# Malonyl CoA-acyl carrier protein transacylase (fabD), Pseudomonas aeruginosa [G3XCZ6]

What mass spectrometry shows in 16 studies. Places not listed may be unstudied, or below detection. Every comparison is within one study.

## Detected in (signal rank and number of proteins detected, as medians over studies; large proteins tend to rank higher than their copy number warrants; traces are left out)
- intracellular in epithelial cells (Pseudomonas aeruginosa with Homo sapiens)	no. 320 of 4200 (1 study)
- cultured cells	no. 350 of 2800 (13 studies, middle half 190 to 400)
- cultured cells (Pseudomonas aeruginosa with Pseudomonas phage WCHPA-P1)	no. 410 of 3400 (1 study)
- pellicle biofilm	no. 320 of 1800 (1 study)
- cultured cells (Pseudomonas aeruginosa with Pseudomonas phage phiKZ)	no. 490 of 3000 (2 studies, 360 to 620)

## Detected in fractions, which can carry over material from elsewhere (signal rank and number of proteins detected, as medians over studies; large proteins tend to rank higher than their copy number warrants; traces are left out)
- cultured cells, soluble fraction	no. 100 of 2200 (1 study)

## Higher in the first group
- Pseudomonas aeruginosa UCBPP-PA14 cells in MOPS minimal medium | nutrient-replete growth vs 48 h nitrogen starvation | 3.4× (n=4)

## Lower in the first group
- Pseudomonas aeruginosa clinical isolate LESB58 grown in cation-adjusted Mueller-Hinton broth | carbenicillin (4 h) vs untreated 4 h control | 1.9× (n=4)
- Pseudomonas aeruginosa cultured in LB medium to early stationary phase | oxaborole-resistant mutant 5 vs wild type | 1.6× (n=4)
- Pseudomonas aeruginosa cultured in LB medium to early stationary phase | oxaborole-resistant mutant 7 vs wild type | 1.5× (n=4)